Homo sapiens CAP1 Adenylyl cyclase-associated protein 1 [Q01518] (entries 1 to 294 of 1471)

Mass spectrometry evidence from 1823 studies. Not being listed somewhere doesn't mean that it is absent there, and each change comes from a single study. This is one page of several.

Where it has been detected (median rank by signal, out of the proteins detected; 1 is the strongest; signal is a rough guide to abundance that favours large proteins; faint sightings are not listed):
• THP-1 macrophages (Homo sapiens with Vaccinia virus); #2 of 7200 (1 study)
• THP-1 cells (Homo sapiens with Semliki Forest virus); #2 of 4900 (1 study)
• THP-1 cells (Homo sapiens with Mycobacterium marinum); #2 of 3100 (1 study)
• THP-1 macrophages; #2 of 4000 (10 studies, middle half 2 to 3)
• THP-1 cells; #3 of 4400 (19 studies, middle half 2 to 12)
• 3D bone model; #10 of 3300 (1 study)
• COR-L24 cells; #19 of 8500 (1 study)
• naive T cells; #23 of 5400 (1 study)
• mature monocyte-derived dendritic cells (Homo sapiens with human herpesvirus 2); #20 of 3800 (1 study)
• mature monocyte-derived dendritic cells (Homo sapiens with human herpesvirus 1); #21 of 3800 (1 study)
• memory T cells; #26 of 5500 (1 study)
• monocyte-derived mature dendritic cells (Homo sapiens with Human alphaherpesvirus 1); #22 of 3900 (1 study)
• tumor-associated macrophages; #25 of 4700 (2 studies, 1 to 49)
• mature monocyte-derived dendritic cells; #24 of 3800 (1 study)
• intermediate monocytes; #26 of 4100 (1 study)
• monocyte-derived mature dendritic cells (Homo sapiens with Human alphaherpesvirus 2); #27 of 3900 (1 study)
• monocyte-derived mature dendritic cells; #29 of 3900 (1 study)
• CD4+CCR6+ T cells; #33 of 5000 (1 study)
• SNU-423 cells; #38 of 6600 (1 study)
• mammary epithelial and breast cancer cell lines; #31 of 4300 (1 study)
• K029A cells; #39 of 6600 (1 study)
• PSN1 cells; #46 of 8900 (1 study)
• placenta barrier model; #42 of 7000 (1 study)
• kidney tubular epithelial cells; #56 of 9200 (1 study)
• H441 cells; #52 of 7600 (3 studies, 21 to 91)
• iPSC-derived microglia; #42 of 4800 (4 studies, 18 to 71)
• conventional CD4+ T cells; #33 of 3000 (1 study)
• blood platelets; #31 of 2600 (4 studies, 12 to 44)
• platelets; #36 of 3100 (7 studies, 24 to 59)
• CD3+ T cells; #36 of 3100 (1 study)
• bronchial epithelial cells (Homo sapiens with Severe acute respiratory syndrome coronavirus 2); #48 of 5400 (1 study)
• monocytes (Homo sapiens with Zika virus); #35 of 2800 (1 study)
• LM2 cells; #58 of 7400 (1 study)
• bronchial epithelial cells (Homo sapiens with Severe acute respiratory syndrome-related coronavirus); #51 of 5400 (1 study)
• luminal progenitor cells; #53 of 5800 (1 study)
• MEG-01 cells; #60 of 7300 (2 studies, 15 to 100)
• SCaBER cells; #52 of 5400 (1 study)
• low-grade serous ovarian carcinoma cell lines; #53 of 5500 (1 study)
• aortic smooth muscle cells; #52 of 5300 (1 study)
• HFFF-TERT fibroblasts; #61 of 6900 (2 studies, 50 to 72)
• induced regulatory T cells; #44 of 3500 (1 study)
• HFFF-TERT fibroblasts (Homo sapiens with Vaccinia virus); #62 of 6900 (2 studies, 47 to 78)
• regulatory T cells; #42 of 3100 (1 study)
• MRC-5 cells (Homo sapiens with Simian adenovirus Y25 with Severe acute respiratory syndrome coronavirus 2); #59 of 5900 (1 study)
• blood neutrophils; #48 of 3800 (9 studies, middle half 42 to 52)
• SK-HEP-1 cells; #47 of 3600 (1 study)
• skin-derived mast cells; #50 of 4100 (1 study)
• microglia; #67 of 7200 (1 study)
• iPSC-derived endothelial cells; #65 of 6700 (1 study)
• activated CD4+ T cells; #47 of 3400 (1 study)
• U1 cells (Homo sapiens with Human immunodeficiency virus 1); #65 of 6400 (1 study)
• skin mast cells; #44 of 2900 (1 study)
• AML blasts; #62 of 5800 (2 studies, 39 to 86)
• liver metastasis; #69 of 7000 (1 study)
• CD34+ hematopoietic stem/progenitor cells; #69 of 7000 (1 study)
• neutrophils; #46 of 3100 (4 studies, 30 to 100)
• fibroblasts (Homo sapiens with human cytomegalovirus); #68 of 6600 (1 study)
• CD4+ T cells; #45 of 2700 (5 studies, 15 to 950)
• iPSC-derived astrocytes (Homo sapiens with JC polyomavirus); #77 of 7600 (1 study)
• gingival fibroblasts (Homo sapiens with Human alphaherpesvirus 1); #64 of 5200 (1 study)
• Ewing sarcoma cells; #77 of 7300 (1 study)
• HFFF2 cells; #74 of 6700 (1 study)
• osteoblasts; #77 of 7100 (1 study)
• endothelial colony forming cells; #84 of 8300 (1 study)
• bone marrow stromal cells; #50 of 2800 (2 studies)
• WI-38 cells; #48 of 2500 (1 study)
• chronic lymphocytic leukemia cells; #60 of 3800 (3 studies, 52 to 190)
• adipose tissue mast cells; #53 of 3000 (1 study)
• skeletal muscle myotubes; #57 of 3400 (2 studies, 49 to 65)
• CD8+ T cells; #48 of 2400 (4 studies, 44 to 82)
• intestinal organoid monolayers (Homo sapiens with microbial community); #78 of 6300 (1 study)
• TIG-3 cells; #82 of 6700 (1 study)
• hTERT RPE-1 cells; #85 of 7100 (3 studies, 77 to 130)
• OCI cells; #54 of 2900 (1 study)
• podocytes; #52 of 2700 (2 studies, 48 to 56)
• bronchial epithelial cells; #62 of 3700 (3 studies, 57 to 120)
• urothelial cells; #89 of 7500 (1 study)
• NCH82 cells; #53 of 2600 (1 study)
• MRC-5 cells; #62 of 3500 (3 studies, 54 to 100)
• low-density neutrophils; #60 of 3200 (1 study)
• HFF-1 cells (Homo sapiens with Monkeypox virus); #59 of 3000 (1 study)
• urothelial cells (Homo sapiens with BK polyomavirus); #93 of 7500 (1 study)
• MNT-1 cells; #82 of 5800 (2 studies, 71 to 92)
• umbilical cord blood; #51 of 2200 (1 study)
• internal thoracic artery endothelial cells; #60 of 3000 (1 study)
• OCI-AML5 cells; #84 of 5900 (1 study)
• thymus; #61 of 3100 (1 study)
• peripheral blood mononuclear cells; #85 of 5900 (5 studies, 39 to 240)
• N/TERT keratinocytes; #76 of 4700 (1 study)
• SW1990 cells; #94 of 7000 (1 study)
• SK-MEL-28 cells; #94 of 7000 (2 studies, 52 to 140)
• pancreatic tumor; #99 of 7600 (3 studies, 27 to 160)
• PL-21 cells; #86 of 5700 (1 study)
• HFFF-TERT fibroblasts (Homo sapiens with Human betaherpesvirus 5); #96 of 7000 (2 studies, 72 to 120)
• monocyte-derived macrophages; #67 of 3400 (11 studies, middle half 56 to 84)
• WM239A cells; #97 of 7200 (1 study)
• bone marrow mesenchymal stromal cells; #80 of 4800 (2 studies, 55 to 100)
• peripheral blood leukemia cells; #87 of 5600 (3 studies, 74 to 100)
• naive B cells; #66 of 3300 (2 studies, 40 to 93)
• AC16 cells (Homo sapiens with Severe acute respiratory syndrome coronavirus 2); #77 of 4400 (1 study)
• HUVEC-CS cells; #91 of 5900 (1 study)
• olfactory neuroepithelial cells; #64 of 2900 (1 study)
• myoblasts (Homo sapiens with Zika virus); #68 of 3300 (1 study)
• 1BR3-hTERT cells; #100 of 7400 (1 study)
• renal proximal tubular epithelial cells (Homo sapiens with BK polyomavirus); #100 of 7500 (1 study)
• iPSC-derived myoblasts; #91 of 5700 (1 study)
• meibomian gland carcinoma cells; #74 of 3800 (1 study)
• HFFF2 cells (Homo sapiens with Human betaherpesvirus 5); #100 of 6800 (1 study)
• cardiac fibroblasts; #69 of 3200 (2 studies, 67 to 71)
• OECM-1 cells; #100 of 6700 (1 study)
• pericytes; #99 of 6500 (1 study)
• liver endothelial cells; #110 of 8400 (1 study)
• renal proximal tubular epithelial cells; #110 of 7500 (1 study)
• TT cells; #110 of 8100 (1 study)
• Hs68 cells; #42 of 1200 (1 study)
• dental pulp stem cells; #82 of 4400 (1 study)
• SKOV3-IP1 cells; #99 of 6300 (1 study)
• metastatic tumor; #57 of 2100 (1 study)
• LX-2 cells; #110 of 7300 (2 studies, 92 to 120)
• dermal lymphatic endothelial cells; #87 of 4600 (1 study)
• cardiac endothelial cells; #120 of 8400 (1 study)
• hTERT-BJ-5ta fibroblasts; #62 of 2300 (1 study)
• Mono-Mac-6 cells; #100 of 6000 (1 study)
• metastatic pancreatic ductal adenocarcinoma tumor; #110 of 7000 (1 study)
• RCC4 cells; #100 of 6300 (1 study)
• fibroblasts (Homo sapiens with Murine respirovirus); #110 of 7300 (1 study)
• KGN cells; #84 of 4100 (3 studies, 74 to 92)
• bone marrow mesenchymal stem cells; #84 of 4000 (3 studies, 58 to 140)
• cholangiocytes; #120 of 7500 (1 study)
• liver sinusoidal endothelial cells; #110 of 6800 (1 study)
• iPSC-derived neuronal cells; #120 of 7600 (1 study)
• trophectoderm stem cells; #74 of 3000 (1 study)
• BJ-5ta cells; #110 of 6400 (1 study)
• EGI-1 cells; #100 of 5800 (1 study)
• bone marrow stromal stem cells; #83 of 3700 (1 study)
• peripheral blood AML blasts; #100 of 5500 (1 study)
• 3D intestinal model; #45 of 1100 (1 study)
• Panc-1 cells; #100 of 5600 (8 studies, middle half 65 to 120)
• limbal epithelial stem cells; #89 of 4100 (1 study)
• SK-N-SH cells (Homo sapiens with Severe acute respiratory syndrome coronavirus 2); #95 of 4600 (1 study)
• hepatic stellate cells; #110 of 6400 (1 study)
• GAMG cells; #120 of 7000 (2 studies, 99 to 140)
• SKM-1 cells; #110 of 6000 (1 study)
• lentoid bodies; #130 of 8700 (1 study)
• ovarian clear cell carcinoma cells; #110 of 6100 (1 study)
• MM6 cells; #110 of 5900 (1 study)
• keratinocytes; #91 of 4000 (5 studies, 61 to 140)
• SET-2 cells; #110 of 5900 (1 study)
• T cells; #89 of 3700 (7 studies, 30 to 340)
• ME-1 cells; #110 of 5800 (1 study)
• decidua; #64 of 1900 (1 study)
• cancer cell lines; #120 of 6900 (2 studies, 89 to 160)
• lung microvascular endothelial cells; #100 of 4600 (1 study)
• white blood cells; #68 of 2100 (2 studies, 23 to 110)
• fibroblasts; #110 of 5700 (6 studies, 87 to 330)
• foreskin fibroblasts; #82 of 3000 (3 studies, 77 to 93)
• pericytes (Homo sapiens with Human immunodeficiency virus 1 with Severe acute respiratory syndrome coronavirus 2); #120 of 6500 (1 study)
• monocytes; #80 of 2800 (3 studies, 38 to 93)
• dermal fibroblasts; #110 of 5300 (10 studies, middle half 60 to 120)
• Hs 578T cells; #110 of 5600 (2 studies, 110 to 120)
• blood outgrowth endothelial cells; #140 of 8300 (1 study)
• differentiated neural progenitor cells; #120 of 5900 (1 study)
• mesangial cells; #130 of 6800 (1 study)
• SNU-387 cells; #120 of 6300 (2 studies, 110 to 130)
• PANC-1 and stellate cell co-culture; #72 of 2200 (1 study)
• lung endothelial cells; #140 of 8500 (1 study)
• HEL92.1.7 cells; #120 of 5800 (1 study)
• Tig120 fibroblasts; #91 of 3500 (1 study)
• NCI-H1568 cells; #130 of 7200 (1 study)
• dermal microvascular endothelial cells; #130 of 6700 (2 studies, 83 to 170)
• iPSC-derived macrophages; #100 of 4500 (4 studies, 41 to 210)
• skin fibroblasts; #96 of 3800 (9 studies, middle half 68 to 150)
• coronary artery smooth muscle cells; #94 of 3600 (2 studies, 87 to 100)
• Hep3B2.1-7 cells; #130 of 6600 (1 study)
• HaCaT cells (Homo sapiens with Human alphaherpesvirus 1); #120 of 5800 (1 study)
• intestinal epithelial cell monolayers; #120 of 5500 (1 study)
• AC16 cells; #130 of 6500 (2 studies, 83 to 170)
• RPTEC/TERT1 cells; #92 of 3300 (2 studies, 83 to 100)
• ARPE-19 cells; #130 of 6600 (2 studies, 88 to 170)
• ovarian tumor; #140 of 7300 (3 studies, 130 to 270)
• tumor interstitial fluid; #60 of 1400 (2 studies, 55 to 64)
• cultured breast cell line; #130 of 6900 (1 study)
• circulating osteoprogenitor cells; #86 of 2900 (1 study)
• aortic endothelial cells; #130 of 6100 (2 studies, 120 to 140)
• adipose-derived stem cells; #90 of 3100 (1 study)
• brain endothelial cells; #150 of 8500 (1 study)
• lung tumor; #110 of 4700 (5 studies, 73 to 270)
• SNU-C5 cells (Homo sapiens with Escherichia coli); #160 of 9100 (1 study)
• pancreatic stellate cells; #84 of 2600 (2 studies, 68 to 100)
• alveolar type 2 epithelial cells; #84 of 2600 (1 study)
• EOL-1 cells; #130 of 5900 (1 study)
• ascending colon; #79 of 2300 (1 study)
• U-937 cells; #120 of 5400 (6 studies, 56 to 160)
• SK-MEL-2 cells; #150 of 8000 (1 study)
• pericytes (Homo sapiens with Severe acute respiratory syndrome coronavirus 2); #140 of 6500 (1 study)
• HPAC cells; #83 of 2400 (3 studies, 82 to 85)
• leukemic stem/progenitor cells; #150 of 7800 (1 study)
• bone marrow mesenchymal progenitor cells; #100 of 3500 (1 study)
• DAOY cells; #130 of 5900 (2 studies, 45 to 220)
• leukocytes; #51 of 880 (1 study)
• organotypic epidermis; #140 of 6700 (1 study)
• SNU-C5 cells; #150 of 8000 (1 study)
• 3D intestinal model (Homo sapiens with Entamoeba histolytica); #61 of 1200 (1 study)
• MDA-MB-468 cells; #130 of 5600 (5 studies, 63 to 210)
• Calu-3 cells (Homo sapiens with Severe acute respiratory syndrome coronavirus 2); #150 of 7400 (4 studies, 100 to 210)
• OMM2.5 cells; #100 of 3400 (1 study)
• ERα-CALUX cells; #120 of 4700 (1 study)
• JJN-3 cells; #160 of 8400 (1 study)
• head and neck squamous cell carcinoma tumor; #170 of 9200 (1 study)
• NCI-H2030 cells; #140 of 6500 (2 studies, 83 to 200)
• colon mucosa; #110 of 3700 (4 studies, 93 to 120)
• myoblasts; #91 of 2700 (2 studies, 64 to 120)
• DKFZ-BT40 cells; #130 of 5600 (1 study)
• HFF-1 cells (Homo sapiens with Human betaherpesvirus 5); #130 of 5100 (1 study)
• AsPC-1 cells; #110 of 4000 (3 studies, 99 to 190)
• HFF-1 cells; #120 of 4700 (4 studies, 60 to 200)
• B cells; #96 of 2900 (3 studies, 21 to 650)
• pancreatic cancer cell lines; #110 of 3500 (1 study)
• HEK293T cells (Homo sapiens with Severe acute respiratory syndrome coronavirus 2); #130 of 5200 (1 study)
• U-87 MG cells; #130 of 5200 (4 studies, 52 to 360)
• Flp-In 293 cells; #160 of 7700 (1 study)
• SIG-M5 cells; #140 of 5800 (1 study)
• HK-2 cells (Homo sapiens with Severe acute respiratory syndrome coronavirus 2); #120 of 4300 (1 study)
• RPE1 cells; #99 of 3000 (6 studies, 45 to 210)
• RS4;11 cells; #140 of 5800 (1 study)
• coronary artery endothelial cells; #120 of 3900 (4 studies, 66 to 160)
• CD8+ CAR-T cells; #150 of 6400 (1 study)
• UPMM2 cells; #100 of 3000 (1 study)
• cultured cancer cells; #170 of 8300 (1 study)
• kidney endothelial cells; #170 of 8500 (1 study)
• SGBS preadipocytes; #95 of 2600 (1 study)
• Panc 10.05 cells; #140 of 5500 (1 study)
• synovial membrane; #160 of 7000 (1 study)
• A1847 cells; #120 of 4400 (1 study)
• Capan-2 cells; #92 of 2400 (3 studies, 89 to 100)
• menstrual blood-derived mesenchymal stem cells; #67 of 1300 (1 study)
• CD34+ bone marrow cells; #120 of 4100 (1 study)
• pancreatic duct-like organoids; #140 of 5200 (2 studies, 110 to 160)
• AGS cells; #140 of 5300 (3 studies, 130 to 200)
• hCMEC/D3 cells; #140 of 5500 (2 studies, 81 to 200)
• UPMM3 cells; #110 of 3200 (1 study)
• colorectal tumor; #120 of 4000 (5 studies, 84 to 150)
• OCI-AML3 cells; #140 of 5100 (2 studies, 74 to 200)
• NT2-D1 cells; #130 of 4800 (1 study)
• MCF7 and T47D cells; #160 of 7400 (1 study)
• HUVEC; #150 of 6000 (7 studies, 88 to 280)
• NCI-H838 cells; #110 of 3100 (1 study)
• uterine fluid; #95 of 2400 (1 study)
• A431/CCKBR cells; #120 of 3500 (1 study)
• HFFF-TERT fibroblasts (Homo sapiens with human cytomegalovirus); #150 of 5800 (1 study)
• neural stem cells; #180 of 8400 (2 studies, 130 to 230)
• pancreatic ductal adenocarcinoma cells; #74 of 1400 (1 study)
• spleen; #110 of 3200 (1 study)
• NCI-H1650 cells; #110 of 3300 (1 study)
• iPSC-derived retinal pigment epithelium; #170 of 7600 (1 study)
• SCC13 cells; #130 of 4400 (1 study)
• carotid atherosclerotic plaque; #110 of 3000 (2 studies, 93 to 130)
• U251 cells; #150 of 5400 (3 studies, 98 to 260)
• UT-7 cells; #160 of 5900 (1 study)
• retinal pigment epithelium; #170 of 7100 (1 study)
• SD-1 cells; #160 of 5700 (1 study)
• H1299 cells; #180 of 7300 (3 studies, 79 to 320)
• BJ fibroblasts; #100 of 2500 (1 study)
• tonsil; #120 of 3600 (2 studies, 100 to 140)
• urinary bladder; #120 of 3100 (2 studies, 43 to 190)
• A-498 cells; #150 of 5300 (2 studies, 120 to 190)
• infrarenal aorta; #100 of 2300 (1 study)
• A673 cells; #160 of 5900 (2 studies, 140 to 180)
• HPAF-II cells; #110 of 2700 (3 studies, 98 to 110)
• JHOC-5 cells; #170 of 6900 (2 studies, 170 to 180)
• lymphoma cell lines; #200 of 9100 (1 study)
• UM-UC-3 cells; #140 of 4100 (2 studies, 110 to 160)
• GP2d cells; #170 of 6200 (1 study)
• HT-1080 cells; #140 of 4600 (4 studies, 120 to 230)
• MD55A3 cells; #190 of 7700 (1 study)
• neuroepithelial stem cells; #120 of 3200 (1 study)
• 2102Ep cells; #120 of 3200 (1 study)
• mobilized peripheral blood CD34+ cells; #200 of 8300 (1 study)
• BxPC-3 cells; #120 of 2800 (4 studies, 98 to 180)
• Kasumi-1 cells; #150 of 5000 (2 studies, 100 to 200)
• SK-MEL-147 cells; #200 of 8000 (1 study)
• HBEC3-KT cells; #150 of 4600 (1 study)
• WM-266-4 cells; #110 of 2500 (1 study)
• pancreatic tumor epithelium; #120 of 3200 (1 study)
• cancer-associated fibroblasts; #180 of 6700 (2 studies, 48 to 310)
• LS180 cells; #230 of 11000 (1 study)
• trophectoderm-like cells; #210 of 8600 (1 study)
• endometrial stromal cells; #79 of 1300 (1 study)
• skin organoid epidermis; #190 of 7100 (1 study)
• thoracic aorta; #180 of 6800 (1 study)
• HGEK-16 gingival keratinocytes (Homo sapiens with Aggregatibacter actinomycetemcomitans); #130 of 3300 (1 study)
• MelJuSo cells; #160 of 5000 (2 studies)
• HCCLM3 cells; #170 of 5800 (1 study)
• peripheral blood leukocytes; #140 of 4100 (1 study)